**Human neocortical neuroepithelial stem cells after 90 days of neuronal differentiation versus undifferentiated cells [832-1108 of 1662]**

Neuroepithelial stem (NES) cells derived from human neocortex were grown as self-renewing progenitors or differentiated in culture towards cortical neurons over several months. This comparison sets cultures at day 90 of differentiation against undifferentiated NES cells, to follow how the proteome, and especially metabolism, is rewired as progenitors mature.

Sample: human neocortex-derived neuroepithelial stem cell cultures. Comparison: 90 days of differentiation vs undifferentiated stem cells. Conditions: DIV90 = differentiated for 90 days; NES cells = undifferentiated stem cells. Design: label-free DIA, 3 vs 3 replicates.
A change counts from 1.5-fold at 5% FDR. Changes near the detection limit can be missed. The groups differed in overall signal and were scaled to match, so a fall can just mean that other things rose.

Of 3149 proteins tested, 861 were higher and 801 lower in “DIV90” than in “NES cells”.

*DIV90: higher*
* GLUL [P15104]  2.9×, 3/3 agree, q=0.03
* PRKACB [P22694]  2.9×, 3/3 agree, q=0.008
* STXBP1 [P61764]  2.9×, 3/3 agree, q=0.0004
* FAM120B [Q96EK7]  2.9×, 3/3 agree, q=0.02
* MICOS13 [Q5XKP0]  2.9×, 3/3 agree, q=0.002
* TBC1D15 [Q8TC07]  2.9×, 3/3 agree, q=0.001
* CRB2 [Q5IJ48]  2.9×, 3/3 agree, q=0.0003
* AFG3L2 [Q9Y4W6]  2.8×, 3/3 agree, q=0.0001
* HEXA [P06865]  2.8×, 3/3 agree, q=0.0001
* RAP1A [P62834]  2.8×, 3/3 agree, q=0.007
* CNP [P09543]  2.8×, 3/3 agree, q=9e-05
* WASF2 [Q9Y6W5]  2.8×, 3/3 agree, q=0.0003
* SLC25A18 [Q9H1K4]  2.8×, 3/3 agree, q=0.002
* VAPA [Q9P0L0]  2.8×, 3/3 agree, q=0.02
* IFT27 [Q9BW83]  2.8×, 3/3 agree, q=0.001
* MACROH2A2 [Q9P0M6]  2.8×, 3/3 agree, q=0.0001
* CYFIP2 [Q96F07]  2.8×, 3/3 agree, q=0.003
* MCCC2 [Q9HCC0]  2.8×, 3/3 agree, q=0.004
* RETSAT [Q6NUM9]  2.8×, 3/3 agree, q=0.0002
* ENO2 [P09104]  2.8×, 3/3 agree, q=0.0001
* TBC1D10B [Q4KMP7]  2.7×, 2/2 agree, q=0.03
* KDSR [Q06136]  2.7×, 3/3 agree, q=0.002
* FLAD1 [Q8NFF5]  2.7×, 3/3 agree, q=0.002
* DCXR [Q7Z4W1]  2.7×, 3/3 agree, q=0.0003
* SLC16A1 [P53985]  2.7×, 3/3 agree, q=0.0003
* GSTT1 [P30711]  2.7×, 3/3 agree, q=0.0008
* COX7A2L [O14548]  2.7×, 3/3 agree, q=0.005
* ACOT1 [Q86TX2]  2.7×, 3/3 agree, q=0.0002
* LARS2 [Q15031]  2.7×, 3/3 agree, q=0.0002
* ACTN2 [P35609]  2.7×, 3/3 agree, q=0.03
* ACAD9 [Q9H845]  2.7×, 3/3 agree, q=0.0003
* SMAD1 [Q15797]  2.7×, 3/3 agree, q=0.03
* UFL1 [O94874]  2.7×, 3/3 agree, q=0.0003
* HEXB [P07686]  2.7×, 3/3 agree, q=0.0001
* ABHD16A [O95870]  2.7×, 3/3 agree, q=0.007
* SFXN1 [Q9H9B4]  2.6×, 3/3 agree, q=7e-05
* ATP5PB [P24539]  2.6×, 3/3 agree, q=0.02
* NUDT12 [Q9BQG2]  2.6×, 3/3 agree, q=0.006
* PRKRA [O75569]  2.6×, 3/3 agree, q=0.0001
* RANBP3 [Q9H6Z4]  2.6×, 3/3 agree, q=0.02
* ATP2B1 [P20020]  2.6×, 3/3 agree, q=0.003
* ATP5F1C [P36542]  2.6×, 3/3 agree, q=8e-05
* GMPR2 [Q9P2T1]  2.6×, 3/3 agree, q=0.0002
* SLC25A22 [Q9H936]  2.6×, 3/3 agree, q=0.0004
* SCD5 [Q86SK9]  2.6×, 3/3 agree, q=0.003
* FPGT [O14772]  2.6×, 3/3 agree, q=0.01
* PNPT1 [Q8TCS8]  2.6×, 3/3 agree, q=0.002
* PPP1R9B [Q96SB3]  2.6×, 3/3 agree, q=0.01
* CHD3 [Q12873]  2.6×, 3/3 agree, q=0.01
* HINT3 [Q9NQE9]  2.6×, 3/3 agree, q=0.002
* ATL1 [Q8WXF7]  2.6×, 3/3 agree, q=0.0003
* SUCLG1 [P53597]  2.6×, 3/3 agree, q=0.0003
* WNK2 [Q9Y3S1]  2.6×, 3/3 agree, q=0.003
* ACOT6 [Q3I5F7]  2.6×, 3/3 agree, q=0.0003
* PDHX [O00330]  2.6×, 3/3 agree, q=0.0002
* VAC14 [Q08AM6]  2.6×, 3/3 agree, q=0.0003
* GNL1 [P36915]  2.6×, 3/3 agree, q=0.001
* LAMTOR4 [Q0VGL1]  2.6×, 3/3 agree, q=0.0008
* C1orf198 [Q9H425]  2.5×, 3/3 agree, q=0.002
* ATP6V1B1 [P15313]  2.5×, 3/3 agree, q=0.002
* SLC25A25 [Q6KCM7]  2.5×, 3/3 agree, q=0.0002
* PDHB [P11177]  2.5×, 3/3 agree, q=8e-05
* AP2A2 [O94973]  2.5×, 3/3 agree, q=0.0001
* VPS26B [Q4G0F5]  2.5×, 3/3 agree, q=0.001
* WDR7 [Q9Y4E6]  2.5×, 3/3 agree, q=0.005
* VPS13C [Q709C8]  2.5×, 3/3 agree, q=0.02
* PURB [Q96QR8]  2.5×, 3/3 agree, q=0.0002
* NIT1 [Q86X76]  2.5×, 3/3 agree, q=0.0003
* DIP2B [Q9P265]  2.5×, 3/3 agree, q=0.0006
* SUCLA2 [Q9P2R7]  2.5×, 3/3 agree, q=0.0002
* GLB1 [P16278]  2.5×, 3/3 agree, q=0.04
* NFU1 [Q9UMS0]  2.5×, 3/3 agree, q=0.009
* VPS13A [Q96RL7]  2.5×, 3/3 agree, q=0.0007
* AASS [Q9UDR5]  2.5×, 3/3 agree, q=0.0001
* DNAJC11 [Q9NVH1]  2.5×, 3/3 agree, q=0.001
* PLBD2 [Q8NHP8]  2.5×, 3/3 agree, q=0.001
* PSAT1 [Q9Y617]  2.5×, 3/3 agree, q=0.0001
* RHOB [P62745]  2.5×, 3/3 agree, q=0.002
* GUK1 [Q16774]  2.5×, 3/3 agree, q=0.0002
* STIM1 [Q13586]  2.5×, 3/3 agree, q=0.006
* STXBP3 [O00186]  2.5×, 3/3 agree, q=0.004
* PTGES2 [Q9H7Z7]  2.4×, 3/3 agree, q=0.0009
* VPS11 [Q9H270]  2.4×, 3/3 agree, q=0.0002
* ASMTL [O95671]  2.4×, 3/3 agree, q=0.004
* ALOX15 [P16050]  2.4×, 3/3 agree, q=0.01
* MRPS18A [Q9NVS2]  2.4×, 3/3 agree, q=0.004
* NCSTN [Q92542]  2.4×, 3/3 agree, q=0.0005
* SPNS1 [Q9H2V7]  2.4×, 3/3 agree, q=0.002
* ACBD5 [Q5T8D3]  2.4×, 3/3 agree, q=0.0004
* ATAD3A [Q9NVI7]  2.4×, 3/3 agree, q=0.002
* CCDC47 [Q96A33]  2.4×, 3/3 agree, q=0.05
* GNS [P15586]  2.4×, 3/3 agree, q=0.0002
* VPS39 [Q96JC1]  2.4×, 3/3 agree, q=0.003
* DHRS4 [Q9BTZ2]  2.4×, 3/3 agree, q=0.0003
* DHRS4L2 [Q6PKH6]  2.4×, 3/3 agree, q=0.0003
* RAB1B [Q9H0U4]  2.4×, 3/3 agree, q=0.002
* CCDC90B [Q9GZT6]  2.4×, 3/3 agree, q=0.008
* SRI [P30626]  2.4×, 3/3 agree, q=0.0004
* OAT [P04181]  2.4×, 3/3 agree, q=0.0003
* ALDH3A2 [P51648]  2.4×, 3/3 agree, q=0.0003
* HK1 [P19367]  2.4×, 3/3 agree, q=0.0002
* ATP5F1A [P25705]  2.4×, 3/3 agree, q=0.0002
* TMED10 [P49755]  2.4×, 3/3 agree, q=0.009
* TFAM [Q00059]  2.4×, 3/3 agree, q=0.0007
* PALS2 [Q9NZW5]  2.4×, 3/3 agree, q=0.009
* TOM1L1 [O75674]  2.4×, 3/3 agree, q=0.04
* HAX1 [O00165]  2.4×, 3/3 agree, q=0.003
* HSPA4L [O95757]  2.4×, 3/3 agree, q=0.003
* QDPR [P09417]  2.4×, 3/3 agree, q=0.0001
* FAM118B [Q9BPY3]  2.4×, 3/3 agree, q=0.04
* TMED4 [Q7Z7H5]  2.3×, 3/3 agree, q=0.0008
* GNA13 [Q14344]  2.3×, 3/3 agree, q=0.001
* HTRA2 [O43464]  2.3×, 3/3 agree, q=0.003
* CLCN7 [P51798]  2.3×, 3/3 agree, q=0.0002
* WFS1 [O76024]  2.3×, 3/3 agree, q=0.005
* RNPEP [Q9H4A4]  2.3×, 3/3 agree, q=0.01
* SEPTIN10 [Q9P0V9]  2.3×, 3/3 agree, q=0.0003
* SLC30A1 [Q9Y6M5]  2.3×, 3/3 agree, q=0.005
* SEPTIN8 [Q92599]  2.3×, 3/3 agree, q=0.0002
* TMEM11 [P17152]  2.3×, 3/3 agree, q=0.002
* LYPLAL1 [Q5VWZ2]  2.3×, 3/3 agree, q=0.0003
* ATPAF2 [Q8N5M1]  2.3×, 3/3 agree, q=0.005
* SUCLG2 [Q96I99]  2.3×, 3/3 agree, q=0.0003
* DYNLRB1 [Q9NP97]  2.3×, 3/3 agree, q=0.005
* MRPL46 [Q9H2W6]  2.3×, 3/3 agree, q=0.002
* RUVBL1 [Q9Y265]  2.3×, 3/3 agree, q=0.0002
* DCAF8 [Q5TAQ9]  2.3×, 3/3 agree, q=0.0003
* MYEF2 [Q9P2K5]  2.3×, 3/3 agree, q=0.01
* CDK5RAP3 [Q96JB5]  2.3×, 3/3 agree, q=0.002
* SUPV3L1 [Q8IYB8]  2.3×, 3/3 agree, q=0.05
* CD81 [P60033]  2.3×, 3/3 agree, q=0.01
* SH3BGRL [O75368]  2.3×, 3/3 agree, q=0.0003
* SARM1 [Q6SZW1]  2.3×, 3/3 agree, q=0.003
* RUFY1 [Q96T51]  2.3×, 3/3 agree, q=0.0003
* KGD4 [P82909]  2.3×, 3/3 agree, q=0.0009
* GNA12 [Q03113]  2.3×, 3/3 agree, q=0.001
* ACAT1 [P24752]  2.3×, 3/3 agree, q=0.001
* PNPLA6 [Q8IY17]  2.3×, 3/3 agree, q=0.002

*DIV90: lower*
* OXSR1 [O95747]  2.2×, 3/3 agree, q=0.002
* MAGED2 [Q9UNF1]  2.2×, 3/3 agree, q=0.002
* UROD [P06132]  2.2×, 3/3 agree, q=0.0003
* TBPL1 [P62380]  2.2×, 3/3 agree, q=0.005
* POLR1C [O15160]  2.2×, 3/3 agree, q=0.04
* RBPJ [Q06330]  2.2×, 3/3 agree, q=0.002
* RPLP0 [P05388]  2.2×, 3/3 agree, q=0.0001
* RPL11 [P62913]  2.2×, 3/3 agree, q=0.0004
* DFFA [O00273]  2.2×, 3/3 agree, q=0.001
* HARS1 [P12081]  2.2×, 3/3 agree, q=0.003
* EIF4H [Q15056]  2.2×, 3/3 agree, q=0.01
* VRK1 [Q99986]  2.2×, 3/3 agree, q=0.02
* EIF3L [Q9Y262]  2.2×, 3/3 agree, q=0.0003
* FKBP8 [Q14318]  2.2×, 3/3 agree, q=0.008
* FLII [Q13045]  2.2×, 3/3 agree, q=0.0003
* IRS2 [Q9Y4H2]  2.2×, 3/3 agree, q=0.001
* RPS5 [P46782]  2.2×, 3/3 agree, q=0.003
* CTTN [Q14247]  2.2×, 3/3 agree, q=0.0004
* NAA15 [Q9BXJ9]  2.2×, 3/3 agree, q=0.0004
* TOM1L2 [Q6ZVM7]  2.2×, 3/3 agree, q=0.002
* WDR1 [O75083]  2.2×, 3/3 agree, q=0.0003
* GNA11 [P29992]  2.2×, 2/2 agree, q=0.04
* HNRNPA0 [Q13151]  2.2×, 3/3 agree, q=0.02
* SART1 [O43290]  2.2×, 3/3 agree, q=0.002
* CD2AP [Q9Y5K6]  2.1×, 3/3 agree, q=0.007
* IMPDH2 [P12268]  2.1×, 3/3 agree, q=0.02
* DTYMK [P23919]  2.1×, 3/3 agree, q=0.0003
* DUSP3 [P51452]  2.1×, 3/3 agree, q=0.001
* RECQL [P46063]  2.1×, 3/3 agree, q=0.0008
* PSME3 [P61289]  2.1×, 3/3 agree, q=0.04
* DDX56 [Q9NY93]  2.1×, 3/3 agree, q=0.03
* PHLDB1 [Q86UU1]  2.1×, 3/3 agree, q=0.006
* PSME2 [Q9UL46]  2.1×, 3/3 agree, q=0.004
* VBP1 [P61758]  2.1×, 3/3 agree, q=0.006
* FKBP9 [O95302]  2.1×, 3/3 agree, q=0.0008
* EEF1D [P29692]  2.1×, 3/3 agree, q=0.02
* CBL [P22681]  2.1×, 3/3 agree, q=0.04
* IPO7 [O95373]  2.1×, 3/3 agree, q=0.006
* GOPC [Q9HD26]  2.1×, 3/3 agree, q=0.002
* HDGFL2 [Q7Z4V5]  2.1×, 3/3 agree, q=0.0002
* CAPRIN1 [Q14444]  2.1×, 3/3 agree, q=0.0005
* NOP2 [P46087]  2.1×, 3/3 agree, q=0.004
* SEC61B [P60468]  2.1×, 3/3 agree, q=0.01
* NDUFA11 [Q86Y39]  2.1×, 3/3 agree, q=0.04
* ATP1B3 [P54709]  2.1×, 3/3 agree, q=0.01
* SNTB2 [Q13425]  2.1×, 3/3 agree, q=0.01
* RCN1 [Q15293]  2.1×, 3/3 agree, q=0.001
* TIGAR [Q9NQ88]  2.1×, 3/3 agree, q=0.003
* EIF3D [O15371]  2.1×, 3/3 agree, q=0.001
* PRPF4 [O43172]  2.1×, 3/3 agree, q=0.0007
* TNKS1BP1 [Q9C0C2]  2.1×, 3/3 agree, q=0.03
* SMARCD1 [Q96GM5]  2.1×, 2/2 agree, q=0.04
* MAP7D1 [Q3KQU3]  2.1×, 3/3 agree, q=0.03
* MVP [Q14764]  2.1×, 3/3 agree, q=0.0003
* CSDE1 [O75534]  2.1×, 3/3 agree, q=0.0005
* PGRMC1 [O00264]  2.1×, 3/3 agree, q=0.0005
* RCC1 [P18754]  2.1×, 3/3 agree, q=0.0006
* PEX19 [P40855]  2.1×, 3/3 agree, q=0.02
* PCNP [Q8WW12]  2.1×, 3/3 agree, q=0.002
* EIF3B [P55884]  2.1×, 3/3 agree, q=0.002
* KAT7 [O95251]  2.1×, 3/3 agree, q=0.003
* EIF3A [Q14152]  2.1×, 3/3 agree, q=0.001
* RBBP4 [Q09028]  2.1×, 3/3 agree, q=0.0004
* NKX2-4 [Q9H2Z4]  2.1×, 3/3 agree, q=0.03
* SNRPB2 [P08579]  2.1×, 3/3 agree, q=0.004
* PYCR2 [Q96C36]  2.1×, 3/3 agree, q=0.01
* GFM2 [Q969S9]  2.1×, 3/3 agree, q=0.04
* PHF5A [Q7RTV0]  2.1×, 3/3 agree, q=0.001
* PRMT8 [Q9NR22]  2.1×, 3/3 agree, q=0.0009
* POLDIP3 [Q9BY77]  2×, 3/3 agree, q=0.002
* IDE [P14735]  2×, 3/3 agree, q=0.002
* RPL13 [P26373]  2×, 3/3 agree, q=0.007
* LIMCH1 [Q9UPQ0]  2×, 3/3 agree, q=0.003
* RPL3 [P39023]  2×, 3/3 agree, q=0.0007
* SNRPA1 [P09661]  2×, 3/3 agree, q=0.005
* ZW10 [O43264]  2×, 3/3 agree, q=0.02
* RPS21 [P63220]  2×, 3/3 agree, q=0.002
* MSH2 [P43246]  2×, 3/3 agree, q=0.005
* DIS3 [Q9Y2L1]  2×, 3/3 agree, q=0.004
* RPS6 [P62753]  2×, 3/3 agree, q=0.0008
* SLC12A2 [P55011]  2×, 3/3 agree, q=0.0007
* RPS8 [P62241]  2×, 3/3 agree, q=0.001
* CCT3 [P49368]  2×, 3/3 agree, q=0.0002
* ZMYM4 [Q5VZL5]  2×, 3/3 agree, q=0.02
* NUP58 [Q9BVL2]  2×, 3/3 agree, q=0.01
* STRAP [Q9Y3F4]  2×, 3/3 agree, q=0.0003
* CALU [O43852]  2×, 3/3 agree, q=0.0007
* MYO1C [O00159]  2×, 3/3 agree, q=0.006
* GGA2 [Q9UJY4]  2×, 3/3 agree, q=0.01
* RPS14 [P62263]  2×, 3/3 agree, q=0.0004
* PDCD10 [Q9BUL8]  2×, 3/3 agree, q=0.001
* ACSS2 [Q9NR19]  2×, 3/3 agree, q=0.008
* MYBBP1A [Q9BQG0]  2×, 3/3 agree, q=0.01
* XRCC6 [P12956]  2×, 3/3 agree, q=0.0003
* RPS12 [P25398]  2×, 3/3 agree, q=0.002
* CORO1C [Q9ULV4]  2×, 3/3 agree, q=0.003
* RPL10A [P62906]  2×, 3/3 agree, q=0.0008
* RPL24 [P83731]  2×, 3/3 agree, q=0.0008
* SHTN1 [A0MZ66]  2×, 3/3 agree, q=0.03
* RPS3 [P23396]  2×, 3/3 agree, q=0.0008
* RPS9 [P46781]  2×, 3/3 agree, q=0.005
* RAI14 [Q9P0K7]  2×, 3/3 agree, q=0.02
* ARL2BP [Q9Y2Y0]  2×, 3/3 agree, q=0.0008
* RTF1 [Q92541]  2×, 3/3 agree, q=0.02
* PPAT [Q06203]  2×, 3/3 agree, q=0.001
* RBM39 [Q14498]  2×, 3/3 agree, q=0.009
* TARS1 [P26639]  2×, 3/3 agree, q=0.0004
* GDI2 [P50395]  2×, 3/3 agree, q=0.0008
* RHOC [P08134]  2×, 3/3 agree, q=0.04
* BBS1 [Q8NFJ9]  2×, 3/3 agree, q=0.0007
* RPL18A [Q02543]  2×, 3/3 agree, q=0.0004
* TMEM109 [Q9BVC6]  2×, 3/3 agree, q=0.03
* PPP4C [P60510]  1.9×, 3/3 agree, q=0.004
* ACIN1 [Q9UKV3]  1.9×, 3/3 agree, q=0.007
* CAPG [P40121]  1.9×, 3/3 agree, q=0.003
* CCDC9 [Q9Y3X0]  1.9×, 2/2 agree, q=0.01
* PALM2AKAP2 [Q9Y2D5]  1.9×, 2/2 agree, q=0.009
* RBM27 [Q9P2N5]  1.9×, 3/3 agree, q=0.03
* HOOK3 [Q86VS8]  1.9×, 3/3 agree, q=0.02
* UBE3C [Q15386]  1.9×, 3/3 agree, q=0.03
* UMPS [P11172]  1.9×, 3/3 agree, q=0.003
* NQO1 [P15559]  1.9×, 3/3 agree, q=0.008
* ZC3H7B [Q9UGR2]  1.9×, 3/3 agree, q=0.003
* DCTN3 [O75935]  1.9×, 3/3 agree, q=0.01
* RPL12 [P30050]  1.9×, 3/3 agree, q=0.0006
* SFPQ [P23246]  1.9×, 3/3 agree, q=0.002
* RPS3A [P61247]  1.9×, 3/3 agree, q=0.0004
* BZW1 [Q7L1Q6]  1.9×, 3/3 agree, q=0.0008
* SEC61A1 [P61619]  1.9×, 3/3 agree, q=0.003
* COMT [P21964]  1.9×, 3/3 agree, q=0.02
* MTREX [P42285]  1.9×, 3/3 agree, q=0.004
* NAMPT [P43490]  1.9×, 3/3 agree, q=0.0006
* MYO1E [Q12965]  1.9×, 3/3 agree, q=0.004
* FERMT2 [Q96AC1]  1.9×, 3/3 agree, q=0.003
* RPL31 [P62899]  1.9×, 3/3 agree, q=0.003
* UBE2L3 [P68036]  1.9×, 3/3 agree, q=0.02
* SF3B2 [Q13435]  1.9×, 3/3 agree, q=0.002
* ARPC3 [O15145]  1.9×, 3/3 agree, q=0.005
* ILKAP [Q9H0C8]  1.9×, 3/3 agree, q=0.002